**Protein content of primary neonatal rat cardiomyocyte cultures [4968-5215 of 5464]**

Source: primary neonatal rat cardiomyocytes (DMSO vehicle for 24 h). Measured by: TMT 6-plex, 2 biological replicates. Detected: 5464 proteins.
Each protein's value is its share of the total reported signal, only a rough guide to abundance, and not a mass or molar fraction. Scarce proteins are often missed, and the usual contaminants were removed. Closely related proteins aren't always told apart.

* B2RYT4_RAT Mitochondrial ribosomal protein S14 (Mrps14) — 9.5 ppm
* Cytosolic Fe-S cluster assembly factor NUBP2 (Nubp2) — 9.4 ppm
* D3ZTM7_RAT Protein RGD1310351 (Efcab14) — 9.4 ppm
* D3ZUK4_RAT Protein Trim33 (Trim33) — 9.4 ppm
* Q4QQV6_RAT Lymphocyte specific 1, isoform CRA_a (Lsp1) — 9.4 ppm
* CCR4-NOT transcription complex subunit 10 (Cnot10) — 9.4 ppm
* Cell growth regulator with EF hand domain protein 1 (Cgref1) — 9.3 ppm
* D4A3Q3_RAT Nuclear receptor coactivator 1 (Predicted), isoform CRA_a (Ncoa1) — 9.3 ppm
* Vesicle transport through interaction with t-SNAREs homolog 1A (Vti1a) — 9.3 ppm
* G3V6R9_RAT Cappuccino homolog (Mouse) (Bloc1s4) — 9.3 ppm
* B1WC06_RAT Mon1a protein (Mon1a) — 9.3 ppm
* D3ZPY0_RAT Protein Wtap (Wtap) — 9.3 ppm
* Adenylate cyclase type 5 (Adcy5) — 9.3 ppm
* Induced myeloid leukemia cell differentiation protein Mcl-1 homolog (Mcl1) — 9.2 ppm
* B2RZ98_RAT Ncf4 protein (Ncf4) — 9.2 ppm
* Amyloid beta precursor protein binding family B member 1 (Apbb1) — 9.2 ppm
* D4ADR5_RAT Protein Chpf2 (Chpf2) — 9.2 ppm
* HSPB1-associated protein 1 (Hspbap1) — 9.2 ppm
* Q5M9F3_RAT Protein Rrp1 (Rrp1) — 9.2 ppm
* NADH-ubiquinone oxidoreductase chain 3 (Mt-nd3) — 9.2 ppm
* Cystathionine gamma-lyase (Cth) — 9.1 ppm
* Protein kinase C iota type (Prkci) — 9.1 ppm
* Glycophorin-C (Gypc) — 9.1 ppm
* E9PTT2_RAT Exostoses (Multiple) 2 (Predicted) (Ext2) — 9.1 ppm
* D4A224_RAT Protein RGD1310016 (RGD1310016) — 9.1 ppm
* D3ZSP6_RAT Protein Kdm5c (Kdm5c) — 9 ppm
* F1LWL5_RAT Protein Gemin4 (Gemin4) — 9 ppm
* Microsomal glutathione S-transferase 1 (Mgst1) — 9 ppm
* Dysbindin (Dtnbp1) — 9 ppm
* D4A1U4_RAT Protein Cdan1 (Cdan1) — 9 ppm
* G3V7U6_RAT Calpain 5, isoform CRA_a (Capn5) — 9 ppm
* Phosphatidylinositol-3,5-bisphosphate 3-phosphatase MTMR3 (Mtmr3) — 9 ppm
* Mitochondrial outer membrane protein SLC25A46 (Slc25a46) — 9 ppm
* Proton-coupled zinc antiporter SLC30A1 (Slc30a1) — 8.9 ppm
* D4A4V1_RAT Mitochondrial ribosomal protein S18C (Predicted), isoform CRA_a (Mrps18c) — 8.9 ppm
* Elongator complex protein 5 (Elp5) — 8.9 ppm
* M0R762_RAT Protein Smg1 (Smg1) — 8.9 ppm
* DNA polymerase delta subunit 2 (Pold2) — 8.9 ppm
* CDP-diacylglycerol--inositol 3-phosphatidyltransferase (Cdipt) — 8.9 ppm
* D4ADB4_RAT CGG triplet repeat binding protein 1 (Predicted) (Cggbp1) — 8.9 ppm
* D3ZEQ1_RAT Protein Inpp5k (Inpp5k) — 8.9 ppm
* D3ZVN5_RAT Protein RGD1565616 (RGD1565616) — 8.8 ppm
* Q5M849_RAT Interferon-induced protein 35 (Ifi35) — 8.8 ppm
* Q5XIF2_RAT Protein Uros (Uros) — 8.8 ppm
* D4AAK2_RAT Nucleolar and spindle associated protein 1 (Predicted), isoform CRA_a (Nusap1) — 8.8 ppm
* F1M241_RAT Protein Dennd1a (Dennd1a) — 8.8 ppm
* Aldehyde dehydrogenase X, mitochondrial (Aldh1b1) — 8.8 ppm
* Kazrin (Kazn) — 8.8 ppm
* D3ZV39_RAT Protein Armcx4 (Armcx4) — 8.8 ppm
* UPF0696 protein C11orf68 homolog (Bles03) — 8.7 ppm
* F1M4W7_RAT Protein Cstf3 (Cstf3) — 8.7 ppm
* F1LWX5_RAT PHD finger protein 2 (Predicted) (Phf2) — 8.7 ppm
* D3ZMQ9_RAT Protein Hltf (Hltf) — 8.7 ppm
* Y+L amino acid transporter 2 (Slc7a6) — 8.7 ppm
* M0R9Q7_RAT FCH and double SH3 domains 1 (Predicted), isoform CRA_c (Fchsd1) — 8.6 ppm
* G3V7D4_RAT Ephrin B3 (Predicted) (Efnb3) — 8.6 ppm
* Palmitoyltransferase ZDHHC17 (Zdhhc17) — 8.6 ppm
* N-acylethanolamine-hydrolyzing acid amidase (Naaa) — 8.6 ppm
* D3ZRT6_RAT Protein Plekha7 (Plekha7) — 8.6 ppm
* D4A5S9_RAT Protein Prpf39 (Prpf39) — 8.6 ppm
* D3ZF11_RAT Hepatitis B virus x interacting protein (Predicted), isoform CRA_a (Lamtor5) — 8.6 ppm
* Fructose-1,6-bisphosphatase isozyme 2 (Fbp2) — 8.6 ppm
* D4AC38_RAT Protein Eif2c1 (Ago1) — 8.6 ppm
* F1LTP2_RAT Protein Sirt1 (Sirt1) — 8.6 ppm
* Complement C1q tumor necrosis factor-related protein 5 (C1qtnf5) — 8.6 ppm
* Cytoplasmic 60S subunit biogenesis factor ZNF622 (Znf622) — 8.6 ppm
* F1M877_RAT Protein Cln5 (RGD1564125) — 8.5 ppm
* D3ZY54_RAT Protein Slc30a5 (Slc30a5) — 8.5 ppm
* D4A239_RAT Protein Zfp516 (Zfp516) — 8.5 ppm
* M0R791_RAT Protein Rapgef1 (Rapgef1) — 8.5 ppm
* eIF-2-alpha kinase GCN2 (Eif2ak4) — 8.5 ppm
* D4A8N0_RAT Protein Fam111a (Fam111a) — 8.5 ppm
* M0RCF9_RAT Protein Suz12 (Suz12) — 8.5 ppm
* Platelet-derived growth factor receptor beta (Pdgfrb) — 8.5 ppm
* Connector enhancer of kinase suppressor of ras 3 (Cnksr3) — 8.5 ppm
* F1M2Q1_RAT Protein Arhgap42 (Arhgap42) — 8.4 ppm
* F1M0M3_RAT Protein Uevld (Uevld) — 8.4 ppm
* Tumor necrosis factor receptor superfamily member 6 (Fas) — 8.4 ppm
* Carbonic anhydrase-related protein (Ca8) — 8.4 ppm
* DCN1-like protein 3 (Dcun1d3) — 8.4 ppm
* Q3ZAU5_RAT DDHD domain containing 1 (Ddhd1) — 8.4 ppm
* E9PSX8_RAT Protein Sipa1 (Sipa1) — 8.4 ppm
* F1LPC5_RAT Protein Mbrl (Mbrl) — 8.4 ppm
* Signal-induced proliferation-associated 1-like protein 1 (Sipa1l1) — 8.4 ppm
* Q497A9_RAT Eukaryotic translation initiation factor 4E binding protein 2 (Eif4ebp2) — 8.4 ppm
* Platelet-activating factor acetylhydrolase 2, cytoplasmic (Pafah2) — 8.4 ppm
* Vascular endothelial growth factor receptor 3 (Flt4) — 8.4 ppm
* Nitric oxide synthase, inducible (Nos2) — 8.4 ppm
* Q68FS9_RAT COMM domain containing 10 (Commd10) — 8.3 ppm
* D4A4W7_RAT Protein Mgarp (Mgarp) — 8.3 ppm
* Protein phosphatase 1E (Ppm1e) — 8.3 ppm
* Adenomatous polyposis coli protein (Apc) — 8.3 ppm
* F1LMG3_RAT Uncharacterized protein (F1LMG3) — 8.3 ppm
* F1MA82_RAT Protein Map7 (Map7) — 8.2 ppm
* ##nonsense_00015 — 8.2 ppm
* D3ZLU6_RAT Activator of heat shock protein ATPase homolog 2 (Yeast) (Predicted) (Ahsa2) — 8.2 ppm
* D3ZDN1_RAT Protein LOC100912815 (LOC100912815) — 8.2 ppm
* D3ZSD8_RAT Protein Tmem143 (Tmem143) — 8.2 ppm
* D4A4T6_RAT Protein Rint1 (Rint1) — 8.2 ppm
* Ras-related protein Rap-2b (Rap2b) — 8.2 ppm
* Q32PZ0_RAT PAK1 interacting protein 1 (Pak1ip1) — 8.2 ppm
* D3ZF21_RAT Protein Gprin3 (Gprin3) — 8.2 ppm
* D3ZMR7_RAT Protein Tubgcp3 (Tubgcp3) — 8.1 ppm
* Q6MG85_RAT 1-acylglycerol-3-phosphate O-acyltransferase 1 (Lysophosphatidic acid acyltransferase, alpha) (Agpat1) — 8.1 ppm
* M0R5U3_RAT Protein Tatdn3 (Tatdn3) — 8.1 ppm
* Mitochondrial glutathione transporter SLC25A40 (Slc25a40) — 8.1 ppm
* D3ZNV6_RAT Protein Elmod2 (Elmod2) — 8.1 ppm
* F1M3E5_RAT Uncharacterized protein (F1M3E5) — 8.1 ppm
* B1WC05_RAT Protein Znhit6 (Znhit6) — 8.1 ppm
* D3ZGL6_RAT Cyclin T2 (Predicted) (Ccnt2) — 8.1 ppm
* D3ZYM7_RAT Protein Lyrm4 (Lyrm4) — 8.1 ppm
* G3V862_RAT Angiopoietin-like 2 (Angptl2) — 8 ppm
* D3ZKC6_RAT Protein Vps13d (Vps13d) — 8 ppm
* D3ZEE9_RAT Fatty acid desaturase domain family, member 6 (Predicted) (Fads6) — 8 ppm
* Selenoprotein S (Selenos) — 8 ppm
* Q6MGC3_RAT BING4 protein (Wdr46) — 8 ppm
* Pseudouridylate synthase 1 homolog (Pus1) — 8 ppm
* D3ZZN3_RAT Protein Acss1 (Acss1) — 8 ppm
* Kinesin-like protein KIF15 (Kif15) — 8 ppm
* M0RBK9_RAT Protein Pnkd (Pnkd) — 7.9 ppm
* Nucleoporin NDC1 (Ndc1) — 7.9 ppm
* D3ZIE3_RAT DEAD (Asp-Glu-Ala-Asp) box polypeptide 51 (Predicted), isoform CRA_b (Ddx51) — 7.9 ppm
* F1LTQ2_RAT Uncharacterized protein (F1LTQ2) — 7.9 ppm
* BUD13 homolog (Bud13) — 7.8 ppm
* F1M4M5_RAT Protein Gpatch8 (Gpatch8) — 7.8 ppm
* D3ZPM7_RAT Protein Adam19 (Adam19) — 7.8 ppm
* Thioredoxin domain-containing protein 15 (Txndc15) — 7.8 ppm
* D3Z7Z5_RAT Protein Ranbp10 (Ranbp10) — 7.8 ppm
* Rap guanine nucleotide exchange factor 2 (Rapgef2) — 7.8 ppm
* M0R439_RAT Protein Klhdc7a (Klhdc7a) — 7.8 ppm
* Guanidinoacetate N-methyltransferase (Gamt) — 7.7 ppm
* D4ADS6_RAT Protein Ints7 (Ints7) — 7.7 ppm
* GDP-fucose protein O-fucosyltransferase 1 (Pofut1) — 7.7 ppm
* E9PU34_RAT Protein Rmnd1 (Rmnd1) — 7.7 ppm
* D3ZDE4_RAT Deoxyguanosine kinase (Predicted), isoform CRA_a (Dguok) — 7.7 ppm
* F1LQ37_RAT Protein Maz (Maz) — 7.7 ppm
* D4A0Q3_RAT Protein Wdr4 (Wdr4) — 7.6 ppm
* Trafficking protein particle complex subunit 2B (Trappc2b) — 7.6 ppm
* G3V7U9_RAT Glucocorticoid receptor (Nr3c1) — 7.6 ppm
* Cyclin-dependent kinase 7 (Cdk7) — 7.6 ppm
* D3ZMY8_RAT Protein Pcnt (Pcnt) — 7.6 ppm
* MIF4G domain-containing protein (Mif4gd) — 7.6 ppm
* D3ZWB1_RAT LSM1 homolog, U6 small nuclear RNA associated (S. cerevisiae) (Predicted) (Lsm1) — 7.6 ppm
* Chromodomain Y-like protein (Cdyl) — 7.5 ppm
* Neuropilin-2 (Nrp2) — 7.5 ppm
* Mitochondrial fission factor (Mff) — 7.5 ppm
* N-acylglucosamine 2-epimerase (Renbp) — 7.5 ppm
* D4AED6_RAT Protein RGD1307782 (RGD1307782) — 7.5 ppm
* D3ZS59_RAT Protein Fbxl22 (Fbxl22) — 7.5 ppm
* Protein CUSTOS (Custos) — 7.5 ppm
* D3ZBY5_RAT DEAD (Asp-Glu-Ala-Asp) box polypeptide 10 (Predicted) (Ddx10) — 7.4 ppm
* Multiple inositol polyphosphate phosphatase 1 (Minpp1) — 7.4 ppm
* F1LX81_RAT Protein Slfn5 (Slfn5) — 7.4 ppm
* D3ZE16_RAT Protein Idua (LOC100363795) — 7.4 ppm
* Microtubule-associated tumor suppressor 1 homolog (Mtus1) — 7.4 ppm
* F1LY69_RAT Protein Ift140 (Ift140) — 7.4 ppm
* LRRGT00031 (Mrps28) — 7.4 ppm
* B5DF48_RAT Protein Tyw1 (Tyw1) — 7.4 ppm
* F1LY78_RAT Protein Dtx3 (Dtx3) — 7.4 ppm
* D3ZUW6_RAT Protein Ube2c (Ube2c) — 7.3 ppm
* Q5PPI6_RAT Mitochondrial genome maintenance exonuclease 1 (Mgme1) — 7.3 ppm
* Armadillo repeat-containing X-linked protein 1 (Armcx1) — 7.3 ppm
* D4A6C6_RAT Protein Tab1 (Tab1) — 7.3 ppm
* von Willebrand factor A domain-containing protein 1 (Vwa1) — 7.3 ppm
* D3ZTN0_RAT Protein Prkdc (Prkdc) — 7.3 ppm
* Thioredoxin domain-containing protein 9 (Txndc9) — 7.3 ppm
* F1LNT3_RAT Protein R3hdm1 (R3hdm1) — 7.3 ppm
* Pleiotrophin (Ptn) — 7.3 ppm
* Endoplasmic reticulum mannosyl-oligosaccharide 1,2-alpha-mannosidase (Man1b1) — 7.2 ppm
* G3V931_RAT Centrosomal protein 76 (Cep76) — 7.2 ppm
* D4A7K0_RAT Protein RGD1307262 (RGD1307262) — 7.2 ppm
* D3ZQC6_RAT Protein Ubr1 (Ubr1) — 7.2 ppm
* Membrane-associated phosphatidylinositol transfer protein 1 (Pitpnm1) — 7.2 ppm
* D3ZYU4_RAT Protein Cox20 (Cox20) — 7.2 ppm
* Q5RJL8_RAT DnaJ (Hsp40) homolog, subfamily C, member 21 (Dnajc21) — 7.2 ppm
* Ras association domain-containing protein 4 (Rassf4) — 7.2 ppm
* Dynein light chain Tctex-type 1 (Dynlt1) — 7.2 ppm
* F1M4J0_RAT Protein Rictor (Rictor) — 7.2 ppm
* B0BNB1_RAT Commd1 protein (Commd1) — 7.2 ppm
* UPSP:K1CR_HUMAN — 7.2 ppm
* F1LNF3_RAT Protein Nfxl1 (Nfxl1) — 7.2 ppm
* Torsin-1A (Tor1a) — 7.1 ppm
* N-terminal Xaa-Pro-Lys N-methyltransferase 1 (Ntmt1) — 7.1 ppm
* D3ZXY2_RAT PDZ domain containing 8 (Predicted) (Pdzd8) — 7.1 ppm
* F1LP13_RAT Protein Ptprg (Ptprg) — 7.1 ppm
* G3V6Q3_RAT Protein Wdr13 (Wdr13) — 7.1 ppm
* D3ZIL6_RAT Enoyl Coenzyme A hydratase domain containing 2 (Predicted), isoform CRA_a (Echdc2) — 7.1 ppm
* Nuclear distribution protein nudE-like 1 (Ndel1) — 7.1 ppm
* D4AAV9_RAT Protein Tspan9 (Tspan9) — 7 ppm
* Cyclic AMP-dependent transcription factor ATF-2 (Atf2) — 7 ppm
* F1LMI3_RAT Protein Cdh3 (Cdh3) — 7 ppm
* GRAM domain-containing protein 2B (Gramd2b) — 7 ppm
* Renin receptor (Atp6ap2) — 7 ppm
* F7FKH2_RAT Protein Zmynd11 (Zmynd11) — 7 ppm
* Q9Z1J7_RAT Protein Slc1a5 (Slc1a5) — 7 ppm
* Phosphatidylinositol 4-kinase beta (Pi4kb) — 6.9 ppm
* Large ribosomal subunit protein uL10m (Mrpl10) — 6.9 ppm
* D3ZVU4_RAT Protein Rbks (Rbks) — 6.9 ppm
* Q4KM24_RAT Peroxisomal biogenesis factor 11 beta (Pex11b) — 6.9 ppm
* Cysteine protease ATG4B (Atg4b) — 6.9 ppm
* D3ZJS3_RAT Protein Tomm6 (Tomm6) — 6.9 ppm
* TNF receptor-associated factor 6 (Traf6) — 6.9 ppm
* Sodium channel protein type 5 subunit alpha (Scn5a) — 6.9 ppm
* D3ZJW5_RAT Protein Zfp629 (Zfp629) — 6.9 ppm
* F1LXH1_RAT Protein Accs (Accs) — 6.8 ppm
* D3ZRD3_RAT Phosphodiesterase 6D, cGMP-specific, rod, delta (Predicted), isoform CRA_b (Pde6d) — 6.8 ppm
* Protein Wnt-5a (Wnt5a) — 6.8 ppm
* D3ZWU9_RAT Protein Rmnd5a (Rmnd5a) — 6.8 ppm
* D3ZQJ3_RAT PERQ amino acid rich, with GYF domain 1 (Predicted) (Gigyf1) — 6.8 ppm
* Ubiquitin-conjugating enzyme E2 S (Ube2s) — 6.8 ppm
* D4A1R0_RAT Protein Dhx37 (Dhx37) — 6.7 ppm
* Caveolae-associated protein 3 (Cavin3) — 6.7 ppm
* Lysyl oxidase homolog 2 (Loxl2) — 6.7 ppm
* D3ZZQ5_RAT Protein Naa40 (Naa40) — 6.7 ppm
* D4A321_RAT DEAH (Asp-Glu-Ala-His) box polypeptide 38 (Predicted), isoform CRA_a (Dhx38) — 6.7 ppm
* D3ZBZ9_RAT Protein Ttc33 (Ttc33) — 6.7 ppm
* Poly(ADP-ribose) glycohydrolase (Parg) — 6.7 ppm
* F1LT94_RAT Protein Arhgef18 (Arhgef18) — 6.7 ppm
* Adenosine 5'-monophosphoramidase HINT3 (Hint3) — 6.7 ppm
* D3ZTP3_RAT Protein RGD1310313 (RGD1310313) — 6.6 ppm
* B2RYH5_RAT Interleukin-1 receptor-associated kinase 1 (Predicted) (Irak1) — 6.6 ppm
* E9PSW6_RAT Protein Lrch4 (Lrch4) — 6.6 ppm
* M0R498_RAT Protein LOC100910885 (LOC100910885) — 6.6 ppm
* Growth/differentiation factor 15 (Gdf15) — 6.6 ppm
* Protein prune homolog 2 (Prune2) — 6.6 ppm
* Eukaryotic translation initiation factor 2-alpha kinase 3 (Eif2ak3) — 6.6 ppm
* M0R436_RAT Protein Rnf170 (Rnf170) — 6.6 ppm
* GTPase Era, mitochondrial (Eral1) — 6.6 ppm
* Vacuole membrane protein 1 (Vmp1) — 6.6 ppm
* Sodium- and chloride-dependent creatine transporter 1 (Slc6a8) — 6.5 ppm
* D4AEJ5_RAT Protein Wwc2 (Wwc2) — 6.5 ppm
* D4A005_RAT Protein Ehmt1 (Ehmt1) — 6.5 ppm
* E3 ubiquitin-protein ligase PDZRN3 (Pdzrn3) — 6.5 ppm
* E9PU15_RAT Protein Dicer1 (Dicer1) — 6.5 ppm
* JmjC domain-containing protein 8 (Jmjd8) — 6.5 ppm
* G3V727_RAT DEAD (Asp-Glu-Ala-Asp) box polypeptide 47, isoform CRA_a (Ddx47) — 6.5 ppm
* Receptor expression-enhancing protein 4 (Reep4) — 6.5 ppm
* Apoptosis regulator Bcl-2 (Bcl2) — 6.5 ppm
* D-lactate dehydrogenase (cytochrome) (Ldhd) — 6.5 ppm
* D4A2F2_RAT Par-6 (Partitioning defective 6) homolog beta (C. elegans) (Predicted) (Pard6b) — 6.4 ppm
* D3ZQI4_RAT Protein Zfand1 (Zfand1) — 6.4 ppm
* AP-2 complex subunit sigma (Ap2s1) — 6.4 ppm
* D3ZBW3_RAT Protein Tmem201 (Tmem201) — 6.4 ppm
* RNA-binding motif protein, X-linked 2 (Rbmx2) — 6.4 ppm
* D3ZK09_RAT Protein Scyl3 (Scyl3) — 6.4 ppm
* E3 ubiquitin-protein ligase TRIM63 (Trim63) — 6.4 ppm
* Q32Q88_RAT F-box protein 22 (Fbxo22) — 6.3 ppm
* D4A9P0_RAT Protein Kif7 (Kif7) — 6.3 ppm